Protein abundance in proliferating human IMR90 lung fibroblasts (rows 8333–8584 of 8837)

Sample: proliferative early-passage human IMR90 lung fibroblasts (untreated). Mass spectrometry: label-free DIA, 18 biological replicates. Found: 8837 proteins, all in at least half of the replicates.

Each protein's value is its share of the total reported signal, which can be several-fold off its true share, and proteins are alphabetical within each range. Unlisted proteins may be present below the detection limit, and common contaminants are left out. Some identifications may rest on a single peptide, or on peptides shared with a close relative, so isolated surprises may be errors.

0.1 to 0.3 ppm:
ABHD17A (Alpha/beta hydrolase domain-containing protein 17A) [Q96GS6]; ACE (Angiotensin-converting enzyme) [P12821]; ACTA1 (Actin, alpha skeletal muscle) [P68133]; ACTMAP (Actin maturation protease) [Q5BKX5]; ADAMTS12 (A disintegrin and metalloproteinase with thrombospondin motifs 12) [P58397]; AFAP1L1 (Actin filament-associated protein 1-like 1) [Q8TED9]; AHRR (Aryl hydrocarbon receptor repressor) [A9YTQ3]; ANKRD12 (Ankyrin repeat domain-containing protein 12) [Q6UB98]; ANKRD16 (Ankyrin repeat domain-containing protein 16) [Q6P6B7]; APOBEC3G (DNA dC->dU-editing enzyme APOBEC-3G) [Q9HC16]; ARID4A (AT-rich interactive domain-containing protein 4A) [P29374]; ARPP19 (cAMP-regulated phosphoprotein 19) [P56211]; ASH1L (Histone-lysine N-methyltransferase ASH1L) [Q9NR48]; ATF2 (Cyclic AMP-dependent transcription factor ATF-2) [P15336]; ATP13A2 (Polyamine-transporting ATPase 13A2) [Q9NQ11]; ATP2B3 (Plasma membrane calcium-transporting ATPase 3) [Q16720]; ATP7B (Copper-transporting ATPase 2) [P35670]; ATPSCKMT (ATP synthase subunit C lysine N-methyltransferase) [Q6P4H8]; ATXN7 (Ataxin-7) [O15265]; B4GALT2 (Beta-1,4-galactosyltransferase 2) [O60909]; BOK (Bcl-2-related ovarian killer protein) [Q9UMX3]; BRCA1 (Breast cancer type 1 susceptibility protein) [P38398]; BTBD8 (BTB/POZ domain-containing protein 8) [Q5XKL5]; C1QTNF5 (Complement C1q tumor necrosis factor-related protein 5) [Q9BXJ0]; C1R (Complement C1r subcomponent) [P00736].
C1RL (Complement C1r subcomponent-like protein) [Q9NZP8]; CARMIL2 (Capping protein, Arp2/3 and myosin-I linker protein 2) [Q6F5E8]; CBARP (Voltage-dependent calcium channel beta subunit-associated regulatory protein) [Q8N350]; CCDC102A (Coiled-coil domain-containing protein 102A) [Q96A19]; CCDC18 (Coiled-coil domain-containing protein 18) [Q5T9S5]; CCDC32 (Coiled-coil domain-containing protein 32) [Q9BV29]; CENPJ; CHCHD5 (Coiled-coil-helix-coiled-coil-helix domain-containing protein 5) [Q9BSY4]; CHFR (E3 ubiquitin-protein ligase CHFR) [Q96EP1]; CIB1 (Calcium and integrin-binding protein 1) [Q99828]; CILK1 (Serine/threonine-protein kinase ICK) [Q9UPZ9]; CLK4 (Dual specificity protein kinase CLK4) [Q9HAZ1]; CSF1 (Macrophage colony-stimulating factor 1) [P09603]; CTSH (Pro-cathepsin H) [P09668]; DDX11 (ATP-dependent DNA helicase DDX11) [Q96FC9]; DGKI (Diacylglycerol kinase iota) [O75912]; DHRS13 (Dehydrogenase/reductase SDR family member 13) [Q6UX07]; DOCK2 (Dedicator of cytokinesis protein 2) [Q92608]; DUSP22 (Dual specificity protein phosphatase 22) [Q9NRW4]; DXO (Decapping and exoribonuclease protein) [O77932]; DYRK1B (Dual specificity tyrosine-phosphorylation-regulated kinase 1B) [Q9Y463]; E2F7 (Transcription factor E2F7) [Q96AV8]; E4F1 (Transcription factor E4F1) [Q66K89]; ELFN2 (Protein phosphatase 1 regulatory subunit 29) [Q5R3F8]; ETAA1 (Ewing's tumor-associated antigen 1) [Q9NY74].
FAM118A (Protein FAM118A) [Q9NWS6]; FAM171B (Protein FAM171B) [Q6P995]; FAM180A (Protein FAM180A) [Q6UWF9]; FAM20C (Extracellular serine/threonine protein kinase FAM20C) [Q8IXL6]; FAM219A (Protein FAM219A) [Q8IW50]; FBXL6 (F-box/LRR-repeat protein 6) [Q8N531]; FGFRL1 (Fibroblast growth factor receptor-like 1) [Q8N441]; FMN1 (Formin-1) [Q68DA7]; FRS2 (Fibroblast growth factor receptor substrate 2) [Q8WU20]; GAB1 (GRB2-associated-binding protein 1) [Q13480]; GAB2 (GRB2-associated-binding protein 2) [Q9UQC2]; GABBR2 (Gamma-aminobutyric acid type B receptor subunit 2) [O75899]; GADD45B (Growth arrest and DNA damage-inducible protein GADD45 beta) [O75293]; GALNT11 (Polypeptide N-acetylgalactosaminyltransferase 11) [Q8NCW6]; GON4L (GON-4-like protein) [Q3T8J9]; GPR137 (Integral membrane protein GPR137) [Q96N19]; GRK5 (G protein-coupled receptor kinase 5) [P34947]; HASPIN (Serine/threonine-protein kinase haspin) [Q8TF76]; HDAC10 (Polyamine deacetylase HDAC10) [Q969S8]; HECA (Headcase protein homolog) [Q9UBI9]; HELB (DNA helicase B) [Q8NG08]; HEMK1 (MTRF1L release factor glutamine methyltransferase) [Q9Y5R4]; HIVEP1 (Zinc finger protein 40) [P15822]; HMGN3 (High mobility group nucleosome-binding domain-containing protein 3) [Q15651]; IER5 (Immediate early response gene 5 protein) [Q5VY09].
INO80C (INO80 complex subunit C) [Q6PI98]; ISG20L2 (Interferon-stimulated 20 kDa exonuclease-like 2) [Q9H9L3]; JADE2 (E3 ubiquitin-protein ligase Jade-2) [Q9NQC1]; KATNBL1 (KATNB1-like protein 1) [Q9H079]; KAZN (Kazrin) [Q674X7]; KCTD1 (BTB/POZ domain-containing protein KCTD1) [Q719H9]; KMT2E (Inactive histone-lysine N-methyltransferase 2E) [Q8IZD2]; KPNA5 (Importin subunit alpha-6) [O15131]; LRIG3 (Leucine-rich repeats and immunoglobulin-like domains protein 3) [Q6UXM1]; LRRC28 (Leucine-rich repeat-containing protein 28) [Q86X40]; MAL2 (Protein MAL2) [Q969L2]; MAMDC2 (MAM domain-containing protein 2) [Q7Z304]; MAP2 (Microtubule-associated protein 2) [P11137]; MAP3K3 (Mitogen-activated protein kinase kinase kinase 3) [Q99759]; MAPK11 (Mitogen-activated protein kinase 11) [Q15759]; MAPKAPK5 (MAP kinase-activated protein kinase 5) [Q8IW41]; MASP1 (Mannan-binding lectin serine protease 1) [P48740]; MATN3 (Matrilin-3) [O15232]; MED17 (Mediator of RNA polymerase II transcription subunit 17) [Q9NVC6]; MEGF8 (Multiple epidermal growth factor-like domains protein 8) [Q7Z7M0]; MIER3 (Mesoderm induction early response protein 3) [Q7Z3K6]; MIIP (Migration and invasion-inhibitory protein) [Q5JXC2]; MLXIP (MLX-interacting protein) [Q9HAP2]; MOCOS (Molybdenum cofactor sulfurase) [Q96EN8]; MOCS1 (Molybdenum cofactor biosynthesis protein 1) [Q9NZB8].
MTF2 (Metal-response element-binding transcription factor 2) [Q9Y483]; NATD1 (Protein NATD1) [Q8N6N6]; NBEA (Neurobeachin) [Q8NFP9]; NDST2 (Bifunctional heparan sulfate N-deacetylase/N-sulfotransferase 2) [P52849]; NKAPD1 (Uncharacterized protein NKAPD1) [Q6ZUT1]; NSUN3 (tRNA (cytosine(34)-C(5))-methyltransferase, mitochondrial) [Q9H649]; PABIR2 (PABIR family member 2) [Q7Z309]; PAG1 (Phosphoprotein associated with glycosphingolipid-enriched microdomains 1) [Q9NWQ8]; PARP16 (Protein mono-ADP-ribosyltransferase PARP16) [Q8N5Y8]; PCDHGA4 (Protocadherin gamma-A4) [Q9Y5G9]; PDP2 ([Pyruvate dehydrogenase [acetyl-transferring]]-phosphatase 2, mitochondrial) [Q9P2J9]; PET117 (Protein PET117 homolog, mitochondrial) [Q6UWS5]; PIGL (N-acetylglucosaminyl-phosphatidylinositol de-N-acetylase) [Q9Y2B2]; PKIG (cAMP-dependent protein kinase inhibitor gamma) [Q9Y2B9]; PLEKHG4B (Pleckstrin homology domain-containing family G member 4B) [Q96PX9]; POLL (DNA polymerase lambda) [Q9UGP5]; PROSER3 (Proline and serine-rich protein 3) [Q2NL68]; RAB3IL1 (Guanine nucleotide exchange factor for Rab-3A) [Q8TBN0]; RBPMS2 (RNA-binding protein with multiple splicing 2) [Q6ZRY4]; REST (RE1-silencing transcription factor) [Q13127]; REV3L (DNA polymerase zeta catalytic subunit) [O60673]; RNF130 (E3 ubiquitin-protein ligase RNF130) [Q86XS8]; RNF6 (E3 ubiquitin-protein ligase RNF6) [Q9Y252]; RWDD2A (RWD domain-containing protein 2A) [Q9UIY3]; SASS6 (Spindle assembly abnormal protein 6 homolog) [Q6UVJ0].
SCNM1 (Sodium channel modifier 1) [Q9BWG6]; SFT2D1 (Vesicle transport protein SFT2A) [Q8WV19]; SGIP1 (SH3-containing GRB2-like protein 3-interacting protein 1) [Q9BQI5]; SLC25A35 (Solute carrier family 25 member 35) [Q3KQZ1]; SLC25A39 (Mitochondrial glutathione transporter SLC25A39) [Q9BZJ4]; SLC35D2 (Nucleotide sugar transporter SLC35D2) [Q76EJ3]; SLC38A9 (Neutral amino acid transporter 9) [Q8NBW4]; SLC46A1 (Proton-coupled folate transporter) [Q96NT5]; SMAD9 (Mothers against decapentaplegic homolog 9) [O15198]; SMIM26 (Small integral membrane protein 26) [A0A096LP01]; SNAPC1 (snRNA-activating protein complex subunit 1) [Q16533]; SNAPC2 (snRNA-activating protein complex subunit 2) [Q13487]; SNAPC4 (snRNA-activating protein complex subunit 4) [Q5SXM2]; SNCAIP (Synphilin-1) [Q9Y6H5]; SNTA1 (Alpha-1-syntrophin) [Q13424]; SP2 (Transcription factor Sp2) [Q02086]; SSBP2 (Single-stranded DNA-binding protein 2) [P81877]; STK33 (Serine/threonine-protein kinase 33) [Q9BYT3]; SUGCT (Succinyl-CoA:glutarate CoA-transferase) [Q9HAC7]; TAF13 (Transcription initiation factor TFIID subunit 13) [Q15543]; TAF1A (TATA box-binding protein-associated factor RNA polymerase I subunit A) [Q15573]; TAF3 (Transcription initiation factor TFIID subunit 3) [Q5VWG9]; TBC1D12 (TBC1 domain family member 12) [O60347]; TBC1D14 (TBC1 domain family member 14) [Q9P2M4]; TEF (Thyrotroph embryonic factor) [Q10587].
TERF1 (Telomeric repeat-binding factor 1) [P54274]; THEMIS2 (Protein THEMIS2) [Q5TEJ8]; TMCO6 (Transmembrane and coiled-coil domain-containing protein 6) [Q96DC7]; TMEM120B (Transmembrane protein 120B) [A0PK00]; TMEM186 (Transmembrane protein 186) [Q96B77]; TMEM200B (Transmembrane protein 200B) [Q69YZ2]; TMEM267 (Transmembrane protein 267) [Q0VDI3]; TMEM50B (Transmembrane protein 50B) [P56557]; TNFAIP8L1 (Tumor necrosis factor alpha-induced protein 8-like protein 1) [Q8WVP5]; TNFRSF19 (Tumor necrosis factor receptor superfamily member 19) [Q9NS68]; TRAM1L1 (Translocating chain-associated membrane protein 1-like 1) [Q8N609]; TRIM55 (Tripartite motif-containing protein 55) [Q9BYV6]; TULP4 (Tubby-related protein 4) [Q9NRJ4]; USP45 (Ubiquitin carboxyl-terminal hydrolase 45) [Q70EL2]; VSIR (V-type immunoglobulin domain-containing suppressor of T-cell activation) [Q9H7M9]; VWA1 (von Willebrand factor A domain-containing protein 1) [Q6PCB0]; WDR83 (WD repeat domain-containing protein 83) [Q9BRX9]; ZBED6 (Zinc finger BED domain-containing protein 6) [P86452]; ZBTB14 (Zinc finger and BTB domain-containing protein 14) [O43829]; ZBTB47 (Zinc finger and BTB domain-containing protein 47) [Q9UFB7]; ZCCHC2 (Zinc finger CCHC domain-containing protein 2) [Q9C0B9]; ZNF189 (Zinc finger protein 189) [O75820]; ZNF646 (Zinc finger protein 646) [O15015]; ZNF771 (Zinc finger protein 771) [Q7L3S4]; ZSWIM6 (Zinc finger SWIM domain-containing protein 6) [Q9HCJ5].

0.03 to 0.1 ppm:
ABI3BP (Target of Nesh-SH3) [Q7Z7G0]; ACSS1 (Acetyl-coenzyme A synthetase 2-like, mitochondrial) [Q9NUB1]; AEBP1 (Adipocyte enhancer-binding protein 1) [Q8IUX7]; ARHGAP19 (Rho GTPase-activating protein 19) [Q14CB8]; BCL2 (Apoptosis regulator Bcl-2) [P10415]; BTD (Biotinidase) [P43251]; C3P1 (Putative protein C3P1) [Q6ZMU1]; CAMK1D (Calcium/calmodulin-dependent protein kinase type 1D) [Q8IU85]; CDC42SE2 (CDC42 small effector protein 2) [Q9NRR3]; CLIC3 (Chloride intracellular channel protein 3) [O95833]; COX10 (Protoheme IX farnesyltransferase, mitochondrial) [Q12887]; CSPP1 (Centrosome and spindle pole-associated protein 1) [Q1MSJ5]; DEPDC5 (GATOR1 complex protein DEPDC5) [O75140]; DUSP7 (Dual specificity protein phosphatase 7) [Q16829]; DYNLT3 (Dynein light chain Tctex-type 3) [P51808]; ETNK2 (Ethanolamine kinase 2) [Q9NVF9]; FUT4 (Alpha-(1,3)-fucosyltransferase 4) [P22083]; GGACT (Gamma-glutamylaminecyclotransferase) [Q9BVM4].
GSTM5 (Glutathione S-transferase Mu 5) [P46439]; HOMEZ (Homeobox and leucine zipper protein Homez) [Q8IX15]; HOXB4 (Homeobox protein Hox-B4) [P17483]; ING2 (Inhibitor of growth protein 2) [Q9H160]; ING3 (Inhibitor of growth protein 3) [Q9NXR8]; IRAG1 (Inositol 1,4,5-triphosphate receptor associated 1) [Q9Y6F6]; ITGBL1 (Integrin beta-like protein 1) [O95965]; ITPKB (Inositol-trisphosphate 3-kinase B) [P27987]; JDP2 (Jun dimerization protein 2) [Q8WYK2]; JMJD7 (Bifunctional peptidase and (3S)-lysyl hydroxylase JMJD7) [P0C870]; JRK (Jerky protein homolog) [O75564]; LENG9 (Leukocyte receptor cluster member 9) [Q96B70]; MED7 (Mediator of RNA polymerase II transcription subunit 7) [O43513]; MFSD6 (Major facilitator superfamily domain-containing protein 6) [Q6ZSS7]; MFSD9 (Major facilitator superfamily domain-containing protein 9) [Q8NBP5]; MIGA2 (Mitoguardin 2) [Q7L4E1]; MMP19 (Matrix metalloproteinase-19) [Q99542]; MPLKIP (M-phase-specific PLK1-interacting protein) [Q8TAP9].
NAA80 (N-alpha-acetyltransferase 80) [Q93015]; NCAM2 (Neural cell adhesion molecule 2) [O15394]; NMRK1 (Nicotinamide riboside kinase 1) [Q9NWW6]; NXT2 (NTF2-related export protein 2) [Q9NPJ8]; OSER1 (Oxidative stress-responsive serine-rich protein 1) [Q9NX31]; PAGR1 (PAXIP1-associated glutamate-rich protein 1) [Q9BTK6]; PCGF3 (Polycomb group RING finger protein 3) [Q3KNV8]; PHYHD1 (Phytanoyl-CoA dioxygenase domain-containing protein 1) [Q5SRE7]; PITPNM2 (Membrane-associated phosphatidylinositol transfer protein 2) [Q9BZ72]; PJA1 (E3 ubiquitin-protein ligase Praja-1) [Q8NG27]; POLR3K (DNA-directed RNA polymerase III subunit RPC10) [Q9Y2Y1]; PPDPF (Pancreatic progenitor cell differentiation and proliferation factor) [Q9H3Y8]; PPM1D (Protein phosphatase 1D) [O15297]; PREX1 (Phosphatidylinositol 3,4,5-trisphosphate-dependent Rac exchanger 1 protein) [Q8TCU6]; PTN (Pleiotrophin) [P21246]; RFX2 (DNA-binding protein RFX2) [P48378]; RGPD6; RMI2 (RecQ-mediated genome instability protein 2) [Q96E14].
SETD9 (SET domain-containing protein 9) [Q8NE22]; SIAH1 (E3 ubiquitin-protein ligase SIAH1) [Q8IUQ4]; SIVA1 (Apoptosis regulatory protein Siva) [O15304]; SLC10A7 (Sodium/bile acid cotransporter 7) [Q0GE19]; SLC30A4 (Probable proton-coupled zinc antiporter SLC30A4) [O14863]; SMIM8 (Small integral membrane protein 8) [Q96KF7]; SOD3 (Extracellular superoxide dismutase [Cu-Zn]) [P08294]; SP1 (Transcription factor Sp1) [P08047]; SYBU (Syntabulin) [Q9NX95]; TAMALIN (Protein TAMALIN) [Q7Z6J2]; TFAP4 (Transcription factor AP-4) [Q01664]; TFPT (TCF3 fusion partner) [P0C1Z6]; TMEM106C (Transmembrane protein 106C) [Q9BVX2]; TMEM177 (Transmembrane protein 177) [Q53S58]; TRAK2 (Trafficking kinesin-binding protein 2) [O60296]; TSPAN31 (Tetraspanin-31) [Q12999]; TSPYL2 (Testis-specific Y-encoded-like protein 2) [Q9H2G4]; USP31 (Ubiquitin carboxyl-terminal hydrolase 31) [Q70CQ4].
ZBTB41 (Zinc finger and BTB domain-containing protein 41) [Q5SVQ8]; ZNF276 (Zinc finger protein 276) [Q8N554]; ZNF414 (Zinc finger protein 414) [Q96IQ9]; ZNF503 (Zinc finger protein 503) [Q96F45]; ZNF672 (Zinc finger protein 672) [Q499Z4].